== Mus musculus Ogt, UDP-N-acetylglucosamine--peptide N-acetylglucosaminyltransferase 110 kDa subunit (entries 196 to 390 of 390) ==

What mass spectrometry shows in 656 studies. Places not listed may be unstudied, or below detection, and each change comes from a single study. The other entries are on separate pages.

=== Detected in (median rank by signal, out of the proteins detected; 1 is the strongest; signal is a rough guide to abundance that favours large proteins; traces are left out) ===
pelvis: #2100 of 6100 (1 study)
peritoneal mast cells: #1900 of 4700 (1 study)
mini-oocytes: #2100 of 6000 (1 study)
sciatic nerve: #2200 of 6400 (5 studies, 1600 to 3400)
dorsal root ganglion: #2400 of 7900 (3 studies, 1800 to 2600)
kidney glomerulus: #2600 of 8800 (1 study)
cortical thymic epithelial cells: #1500 of 2900 (1 study)
lens: #1500 of 3100 (2 studies, 1400 to 1700)
left atrium: #2000 of 5300 (2 studies, 1800 to 2200)
right atrium: #2100 of 5500 (2 studies, 1700 to 2400)
intestinal epithelial cells: #2400 of 7300 (1 study)
cultured microglia: #2300 of 7000 (1 study)
mesangial cells: #1600 of 3500 (1 study)
dorsal root ganglion macrophages: #1200 of 1900 (1 study)
muscle-tendon junction: #1600 of 3400 (1 study)
colon: #2400 of 7500 (5 studies, 1400 to 3100)
Neuro-2a cells: #2000 of 5200 (2 studies, 1700 to 2300)
gastrocnemius muscle: #1700 of 3800 (4 studies, 330 to 2100)
colon (Mus musculus with Citrobacter rodentium): #1900 of 4700 (1 study)
skeletal muscle: #1700 of 3700 (11 studies, middle half 1600 to 1800)
splenic CD4+ T cells: #1200 of 1700 (1 study)
fetal liver HSPCs: #1800 of 3800 (1 study)
synovial fluid cells: #1600 of 3100 (1 study)
spinal cord: #1700 of 3300 (5 studies, 870 to 1900)
right ventricle: #2100 of 4900 (3 studies, 1600 to 2200)
pericytes: #2100 of 5000 (1 study)
liver sinusoidal endothelial cells: #2400 of 6500 (1 study)
hepatocytes: #2500 of 7100 (2 studies, 2200 to 2800)
left ventricle: #2100 of 4900 (4 studies, 1400 to 2200)
gastric epithelial cells: #2000 of 4400 (1 study)
skin fibroblasts: #2200 of 5400 (1 study)
marginal zone B cells: #2100 of 4900 (1 study)
splenic marginal zone B cells: #2100 of 4900 (1 study)
Hepa 1-6 cells: #2300 of 6100 (2 studies, 1700 to 2900)
tendon: #1600 of 3000 (2 studies, 870 to 2400)
lung: #2300 of 6000 (16 studies, middle half 1700 to 3000)
microglia: #2400 of 6100 (8 studies, middle half 2100 to 2600)
cortical GFP-negative cells: #2100 of 4700 (1 study)
glomerular endothelial cells: #1900 of 4000 (1 study)
heart: #2000 of 4300 (22 studies, middle half 1600 to 2500)
Hoxb8-derived neutrophils: #1900 of 3900 (1 study)
liver: #2200 of 5300 (58 studies, middle half 1700 to 2700)
cecal submucosal edema: #1400 of 2100 (1 study)
brown adipose tissue: #2100 of 4700 (8 studies, middle half 1500 to 2500)
testis: #2500 of 6600 (6 studies, 2200 to 4200)
jejunum: #2300 of 5400 (3 studies, 1900 to 3200)
oocytes and preimplantation embryos: #1600 of 2600 (1 study)
kidney abscess (Mus musculus with Staphylococcus aureus): #1400 of 2100 (1 study)
Pfa1 embryonic fibroblasts: #1700 of 2800 (1 study)
astrocytes: #2600 of 6800 (2 studies, 1800 to 3500)
stomach: #2800 of 7700 (3 studies, 2500 to 3500)
intestine: #2800 of 7600 (3 studies, 2100 to 4700)
paw skin: #2700 of 6900 (2 studies, 2500 to 2800)
abscess interface (Mus musculus with Staphylococcus aureus): #1500 of 2200 (1 study)
granulosa cells: #1800 of 3200 (1 study)
induced regulatory T cells: #2000 of 3800 (1 study)
small intestine: #2500 of 6000 (2 studies, 2100 to 3000)
kidney tubules: #2600 of 6100 (2 studies, 2100 to 3000)
pulmonary artery smooth muscle cells: #1500 of 2200 (1 study)
visceral adipose tissue: #3100 of 8700 (1 study)
oocytes: #2000 of 3700 (3 studies, 910 to 2000)
brain endothelial cells: #2700 of 6400 (2 studies, 2600 to 2700)
forepaw: #2000 of 3500 (1 study)
subcutaneous adipose tissue: #3100 of 8700 (1 study)
osteoclasts: #2000 of 3400 (1 study)
primary hepatocytes: #2400 of 4900 (2 studies, 2300 to 2500)
gonadal white adipocytes: #3000 of 7600 (1 study)
peritoneal exudate cells: #2400 of 4700 (1 study)
Pfa1 cells: #2200 of 4100 (1 study)
peritoneal macrophages: #2900 of 6800 (1 study)
GT1-7 cells: #2100 of 3700 (1 study)
pancreas: #3000 of 7400 (2 studies, 2600 to 3400)
gonadal adipose tissue: #2800 of 6400 (1 study)
splenic red pulp macrophages: #2800 of 6400 (1 study)
bone marrow-derived dendritic cells: #2000 of 3200 (1 study)
heart infarct border zone: #1900 of 2900 (1 study)
epididymal white adipose tissue: #2600 of 5500 (4 studies, 2600 to 3500)
large intestine: #3100 of 7300 (1 study)
glomerulus: #2300 of 4200 (3 studies, 1700 to 2500)
C2C12 myotubes: #2300 of 3800 (3 studies, 2000 to 2800)
nucleus pulposus: #2400 of 4300 (1 study)
calvarial osteoblasts: #2600 of 4800 (1 study)
subcutaneous white adipose tissue: #3000 of 6100 (3 studies, 2700 to 3400)
submandibular gland: #2400 of 3900 (1 study)
Paneth cells: #2600 of 4600 (1 study)
circle of Willis: #2500 of 4000 (1 study)
small intestine epithelium: #2600 of 4200 (2 studies, 2000 to 3200)
sublingual gland: #2500 of 3900 (1 study)
alveolar macrophages: #2600 of 4000 (1 study)
Paneth cells (Mus musculus with Salmonella enterica): #2800 of 4600 (1 study)
aorta: #2900 of 4600 (2 studies, 2800 to 2900)
mast cells: #3500 of 6600 (1 study)
cecum: #2800 of 4200 (1 study)
blood myeloid cells: #3500 of 6000 (1 study)
round spermatids: #3800 of 7000 (1 study)

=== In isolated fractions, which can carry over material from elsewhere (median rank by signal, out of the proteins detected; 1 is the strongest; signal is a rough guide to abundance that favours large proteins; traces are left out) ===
brain, synaptoneurosomes: #300 of 4300 (1 study)
embryonic stem cells, nuclear extract: #270 of 3200 (2 studies, 160 to 370)
brain, nucleus: #300 of 3100 (1 study)
brain, pericentric heterochromatin: #310 of 2800 (1 study)
cerebral cortex, synaptoneurosomes: #500 of 5500 (2 studies, 400 to 610)
embryonic stem cells, chromatin: #430 of 3500 (5 studies, 200 to 750)
C2C12 cells, nucleus: #560 of 5800 (1 study)
hippocampus, FACS-sorted mossy fiber synaptosomes: #380 of 2400 (1 study)
early differentiated embryonic stem cells, chromatin: #530 of 4200 (1 study)
striatum synaptosomes, synaptosomes: #430 of 2500 (1 study)
pluripotent stem cells, chromatin: #670 of 5600 (1 study)
epiblast stem cells, chromatin: #570 of 4000 (1 study)
embryonic stem cells, nucleus: #610 of 4200 (3 studies, 510 to 780)
forebrain excitatory neurons, nucleus: #440 of 2100 (1 study)
primary myoblasts, cytoplasm: #620 of 3800 (1 study)
SCLC cells, extracellular vesicles: #510 of 2300 (1 study)
hippocampus, cytosol: #940 of 7800 (1 study)
brain, synaptosomes: #450 of 1800 (1 study)
hippocampus, synaptosomes: #770 of 4900 (4 studies, 340 to 1300)
synaptosomes: #630 of 3000 (1 study)
embryonic stem cells, cytosol: #660 of 3300 (1 study)
striatum, synaptosomes: #1000 of 7800 (1 study)
brain, synaptic vesicles: #650 of 3100 (1 study)
cerebral cortex, synaptosomes: #940 of 6400 (2 studies, 800 to 1100)
cerebral cortex, cytosol: #1100 of 8200 (1 study)
gastrocnemius muscle, soluble fraction: #790 of 4300 (1 study)
J774 macrophages, light membranes: #680 of 3100 (1 study)
heart left ventricle, soluble fraction: #920 of 5500 (1 study)
liver, nucleus: #670 of 2800 (1 study)
stem cells, chromatin: #860 of 4300 (1 study)
brain, mitochondria: #810 of 3100 (1 study)
T-cell blasts, exosomes: #880 of 3500 (1 study)
cortical neuron neurites, neurites: #1000 of 4500 (1 study)
hippocampus, P2 membrane fraction: #810 of 2900 (1 study)
brown adipocytes, mitochondria: #870 of 3200 (1 study)
bone marrow, cytoplasm: #1400 of 7300 (1 study)
cortical neuron soma, soma: #1300 of 5800 (1 study)
bone marrow neutrophils, neutrophil extracellular traps: #1200 of 4600 (1 study)
small intestinal epithelial cells, cytosol: #1300 of 4900 (1 study)
liver, cytoplasm: #1500 of 6600 (1 study)
C2C12 cells, cytoplasm: #1600 of 6900 (1 study)
bone marrow, membranes: #1800 of 8500 (1 study)
small intestinal epithelial cells, membranes: #1700 of 6400 (1 study)

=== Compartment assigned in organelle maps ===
nucleus: liver, RAW264.7 cells
nucleus, non-chromatin: E14TG2a cells

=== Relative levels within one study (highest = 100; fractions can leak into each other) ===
brain 100, liver 31, kidney 30
thymus 100, spleen 67
brain nucleus 100, brain pericentric heterochromatin 75, liver nucleus 19, liver pericentric heterochromatin 4
brain 100, liver 48, kidney 44
brain 100, bone marrow 41, spleen 40, small intestine 36, down to heart 22

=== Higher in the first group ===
secreted proteins in concentrated culture supernatant of mouse 9091 pancreatic cancer cells | trametinib plus nintedanib (3 days) vs untreated | 1.9-fold (n=3)
primary B cells from mouse lymph nodes, activated in culture | LPS + IL-4 stimulation vs naive | 1.6-fold (n=3)
CD19+ B cells sorted from lymph nodes of adult C57BL/6 mice | LPS and IL-4 (24 h) vs naive | 1.5-fold (n=3)
B cells purified from lymph nodes of adult C57BL/6 mice | anti-IgM (40 h) vs naive | 1.6-fold (n=3)
B cells purified from lymph nodes of adult C57BL/6 mice | anti-IgM + anti-CD40 (40 h) vs naive | 1.7-fold (n=3)
B cells purified from lymph nodes of adult C57BL/6 mice | anti-IgM + anti-CD40 + IL-4 (40 h) vs naive | 1.8-fold (n=3)
B cells purified from lymph nodes of adult C57BL/6 mice | anti-IgM + IL-4 (40 h) vs naive | 1.6-fold (n=3)
blastocysts from C57BL/6J female x PWK/PhJ male mice, cultured in vitro from 8-cell embryos vs full-grown oocytes of C57BL/6J female mice | blastocyst vs full-grown oocyte | 2.4-fold (n=2)
CD8+ T cells from wild-type mice | CD3/CD28 stimulation for 48 h vs not stimulated, Foxk1 knockout | 1.6-fold (n=4)
mouse embryonic fibroblasts and early iPSC colonies during reprogramming with Yamanaka factors | day 3 vs day 0 of reprogramming, wild-type | 1.9-fold (n=3)
mouse E14Tg2a embryonic stem cells | 2iL to serum/LIF for 1 day vs 2iL | 1.5-fold (n=3)
heart of young mice | cardiac-specific Cox10 knockout vs wild type | 1.3-fold (n=5)
whole lenses of postnatal day 30 C57BL/6J mice vs whole lenses of postnatal day 1 C57BL/6J mice | postnatal day 30 vs postnatal day 1, wild type | 1.4-fold (n=3)
naive CD4+ T cells purified from spleens of mice | 24 h activation with anti-CD3/CD28 vs resting, young mice | 1.6-fold (n=3)
mouse NIH-3T3 fibroblasts | valinomycin vs vehicle | 2.4-fold (n=3)
primary hepatocytes isolated from liver of adult male C57BL/6NTac mice and 2D-cultured vs liver of adult male C57BL/6NTac mice | 24 h 2D culture of primary hepatocytes vs whole liver | quantified only in Cultured 24 h (n=8)
retina of dark-reared C57BL/6J mice at about postnatal day 37 | rd10 retinal degeneration vs wild type, both dark-reared | 1.6-fold (n=4)
sorted male germ cells from mouse testis | round spermatids vs late diplotene spermatocytes | 3.3-fold (n=3)
flow-sorted splenic CD4+ T cells from Plasmodium chabaudi-infected mice at day 6 of infection | activated (CD11a-positive) vs control (CD11a-negative) CD4+ T cells, in P2rx7 knockout mice | 2-fold (n=3)

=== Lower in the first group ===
splenic B cells from Cd23-cre mice activated for 24 h on CD40L-expressing feeder cells with IL-4 | Eif4a1 knockout vs wild type | 1.5-fold (n=3)
mouse Ba/F3 cells expressing FLT3-ITD with the insertion in the juxtamembrane domain | quizartinib (24 h) vs untreated | 1.5-fold (n=4)
mouse Ba/F3 cells expressing FLT3-ITD with the insertion in the tyrosine kinase domain | quizartinib (24 h) vs untreated | 1.5-fold (n=4)
subcellular fractions of mouse Ba/F3 cells expressing FLT3-ITD in the juxtamembrane domain | midostaurin (100 nM, 24 h) vs untreated | 1.9-fold (n=3)
membrane fraction of bone marrow cells from INR leukemic mice co-cultured with bone marrow endothelial cells | Compound 27 Elovl1 inhibitor (7 days) vs vehicle | 1.7-fold (n=3)
C2C12 mouse myotubes | sorafenib vs DMSO | 2.1-fold (n=3)
cultured mouse cells with mutant ZNG1 vs cultured mouse cells with wild-type ZNG1 | ZNG1 mutant vs wild type, both with Beng50 | 1.6-fold (n=4)
mouse embryonic stem cell-derived gastruloids | 96 h vs 0 h | 1.5-fold (n=3)
inguinal white adipose tissue of adult male C57BL/6J mice | high-fat diet-induced obesity vs chow-fed control | 1.5-fold (n=5)
Slc33a1 knockout KPK mouse lung cancer cells | Slc33a1 knockout with empty vector vs Slc33a1 cDNA add-back | 1.3-fold (n=3)
cytoplasmic fraction of livers from 3-month-old C57BL/6 mice | hepatocyte-specific Atg7 knockout vs control | 2.4-fold
cytoplasmic fraction of livers from 3-month-old C57BL/6 mice | hepatocyte Atg7 knockout with p62 S351A vs control | 2.3-fold
cytoplasmic fraction of livers from 3-month-old C57BL/6 mice | hepatocyte Atg7 knockout with p62 T352A vs control | 1.7-fold
cultured primary mouse mast cells | IL-4 vs untreated | 1.7-fold (n=4)
cultured primary mouse mast cells | IgE and IL-4 vs untreated | 2.2-fold (n=4)
matrix vesicles isolated from extracellular matrix of MC3T3-E1 mouse osteoblast cultures | day 21 vs day 7 of osteogenic differentiation | 2-fold (n=3)
mouse NIH/3T3 fibroblasts | cycloheximide vs control | 1.8-fold (n=4)
sorted blood reticulocytes of mice | Maea conditional knockout (Vav1-Cre) vs wild type | 1.5-fold (n=2)
sorted male germ cells from mouse testis | zygotene vs leptotene spermatocytes | 1.9-fold (n=3)

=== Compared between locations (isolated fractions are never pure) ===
Mus musculus | brain capillary fraction vs whole brain lysate | 1.9-fold lower (n=4)
Mus musculus | isolated brain endothelial cells vs full brain tissue | 3.4-fold lower (n=4)
Mus musculus synaptic membranes | cerebellum vs hippocampus, males | 1.5-fold lower (n=4)
Mus musculus | cerebellum vs frontal cortex | 1.7-fold lower (n=8)
Mus musculus | kidney vs brain | 3.4-fold lower (n=2)
Mus musculus | kidney vs brain | 2.3-fold lower (n=2)
heart tissue of mice | left atrium vs left ventricle | 1.6-fold lower (n=3)
Mus musculus | liver vs brain | 3.2-fold lower (n=2)
Mus musculus | liver vs brain | 2.1-fold lower (n=2)
mouse neural stem cells | nucleus vs whole cell input | 1.5-fold higher (n=4)

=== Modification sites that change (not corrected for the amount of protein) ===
S20 phosphorylation (Q8CGY8): mouse embryonic stem cells grown in SILAC medium | cisplatin (5 µM, 4 h) vs untreated | 2.8-fold higher (n=6)
S20 phosphorylation (Q8CGY8): mouse embryonic stem cells grown in SILAC medium | etoposide (0.5 µM, 4 h) vs untreated | 6.1-fold higher (n=2)